Title: Trerf1 Transcriptional-regulating factor 1, Mus musculus

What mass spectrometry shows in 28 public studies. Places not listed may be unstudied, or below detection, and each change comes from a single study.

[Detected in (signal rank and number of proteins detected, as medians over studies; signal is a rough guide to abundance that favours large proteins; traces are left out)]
Th17 cells | no. 3000 of 6000 (1 study)
CD4+ T cells | no. 4000 of 7100 (1 study)
mast cells | no. 3900 of 6600 (1 study)
blood progenitor cells | no. 4600 of 8300 (1 study)
muscle stem cells | no. 4300 of 6900 (1 study)
spermatocytes | no. 4400 of 7000 (1 study)
Neuro-2a cells | no. 4500 of 7200 (2 studies, 4100 to 4900)
MutuDC cells | no. 4500 of 6400 (1 study)
Th2 cells | no. 4700 of 7100 (1 study)
embryo head | no. 4900 of 7400 (1 study)
MIN6 cells | no. 5600 of 8300 (1 study)
striatum | no. 5900 of 8800 (1 study)

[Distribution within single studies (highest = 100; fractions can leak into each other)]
fractions of neural stem cells: nucleus 100, whole 41, cytosol 22

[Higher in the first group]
mouse embryonic fibroblasts and early iPSC colonies during reprogramming with Yamanaka factors | CYLD-deficient vs wild-type, day 4 of reprogramming | 1.6x (n=3)
mouse embryonic stem cells (E14TG2a) differentiated towards epiblast-like cells | 24 h of epiblast-like cell induction vs untreated | 1.9x (n=4)
mouse embryonic stem cells (E14TG2a) differentiated towards epiblast-like cells | 72 h of epiblast-like cell induction vs untreated | 2.2x (n=4)
mouse NIH 3T3 fibroblasts | 10% vs 1% fetal calf serum (48 h) | 8.9x (n=3)

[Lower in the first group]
cytoplasmic fraction of bone marrow cells from INR leukemic mice co-cultured with bone marrow endothelial cells | Compound 27 Elovl1 inhibitor (5 days) vs vehicle | 1.6x (n=3)
membrane fraction of bone marrow cells from INR leukemic mice co-cultured with bone marrow endothelial cells | Compound 27 Elovl1 inhibitor (7 days) vs vehicle | quantified only in 7 d vehicle (n=3)
CD8+ T cells from wild-type mice | CD3/CD28 stimulation for 48 h vs not stimulated, Foxk1 knockout | 1.7x (n=4)
mouse embryonic fibroblasts and early iPSC colonies during reprogramming with Yamanaka factors | day 3 vs day 0 of reprogramming, CYLD-deficient | 1.6x (n=3)
sorted male germ cells from mouse testis | early pachytene vs zygotene spermatocytes | 1.8x (n=3)
in vitro polarised CD4+ T cells from spleen and lymph nodes of mice | HDAC1 knockout vs wild type, under classical Th2 polarisation | 1.6x (n=4)

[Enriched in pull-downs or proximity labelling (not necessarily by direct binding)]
anti-FLAG pull-downs from mouse embryonic fibroblasts | HDAC1-FLAG pull-down vs control pull-down | quantified only in HDAC1-FLAG (n=4)
streptavidin pull-downs from mouse embryonic stem cells stably expressing BirA* fusion proteins | BirA*-LSD1 pull-down vs BirA*-NLS, retinoic acid for 24 h | 4.7x (n=4)
streptavidin pull-downs from mouse embryonic stem cells expressing a p300 proximity-labelling fusion | biotin-labelled p300 proximity pull-down vs no-biotin control | quantified only in Plus biotin (n=6)
anti-FLAG pull-downs from Hdac1/2 double-knockout mouse embryonic stem cells | wild-type HDAC1-Flag pull-down vs no-rescue control pull-down | quantified only in HDAC1 WT (n=4)
streptavidin pull-downs from mouse gastruloids expressing a p300 proximity-labelling fusion | biotin-labelled p300 proximity pull-down vs no-biotin control | 6.5x (n=3)

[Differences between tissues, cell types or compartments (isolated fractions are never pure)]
mouse neural stem cells | nucleus vs whole cell input | 2.4x higher (n=4)
mouse neural stem cells | nucleus vs cytosol | 4.5x higher (n=4)

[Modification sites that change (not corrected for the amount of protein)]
S490 phosphorylation (Q8BXJ2): hippocampus of adult male C57BL/6N mice | pilocarpine-induced status epilepticus vs mock treatment, both 4 h after, diazepam given to both | 1.3x lower (n=4)
S490 phosphorylation (Q8BXJ2): hippocampus of adult male C57BL/6N mice | pilocarpine-induced status epilepticus vs mock treatment, both 24 h after, diazepam given to both | 1.4x lower (n=4)
S764 phosphorylation (Q8BXJ2): mouse Ba/F3 pro-B cells expressing JAK2 | JAK2 V617F vs wild-type JAK2, both untreated | 1.6x higher (n=4)
S764 phosphorylation (Q8BXJ2): mouse Ba/F3 pro-B cells expressing JAK2 | ruxolitinib and EPO vs EPO alone, wild-type JAK2 | 1.9x lower (n=4)
S764 phosphorylation (Q8BXJ2): hippocampus of adult male C57BL/6N mice | pilocarpine-induced status epilepticus vs mock treatment, both 4 h after, diazepam given to both | 1.4x lower (n=4)
S980 phosphorylation (Q8BXJ2): mouse Ba/F3 pro-B cells expressing JAK2 | EPO vs untreated, wild-type JAK2 | 2.8x higher (n=4)
S980 phosphorylation (Q8BXJ2): mouse Ba/F3 pro-B cells expressing JAK2 | ruxolitinib and EPO vs EPO alone, wild-type JAK2 | 1.9x lower (n=4)
T749 phosphorylation (Q8BXJ2): mouse embryonic stem cells grown in SILAC medium | etoposide (0.5 µM, 4 h) vs untreated | 1.6x higher (n=2)
T749 and/or T752 phosphorylation (Q8BXJ2): mouse embryonic stem cells (E14TG2a) differentiated towards epiblast-like cells | 72 h of epiblast-like cell induction vs untreated | 3x lower (n=4)
T752 phosphorylation (Q8BXJ2): mouse Ba/F3 pro-B cells expressing JAK2 V617F | Ybx1 shRNA knockdown vs non-targeting shRNA | 1.5x lower (n=4)
T752 phosphorylation (Q8BXJ2): mouse embryonic stem cells grown in SILAC medium | etoposide (0.5 µM, 4 h) vs untreated | 1.5x higher (n=2)
T773 phosphorylation (Q8BXJ2): mouse Ba/F3 pro-B cells expressing JAK2 | JAK2 V617F vs wild-type JAK2, both untreated | 1.6x higher (n=4)
T773 phosphorylation (Q8BXJ2): mouse Ba/F3 pro-B cells expressing JAK2 | ruxolitinib and EPO vs EPO alone, wild-type JAK2 | 2x lower (n=4)
T773 phosphorylation (Q8BXJ2): mouse Ba/F3 cells expressing FLT3-ITD with the insertion in the juxtamembrane domain | quizartinib (24 h) vs untreated | 1.9x lower (n=4)
T773 phosphorylation (Q8BXJ2): mouse embryonic stem cells (E14TG2a) differentiated towards epiblast-like cells | 72 h of epiblast-like cell induction vs untreated | 3.1x lower (n=4)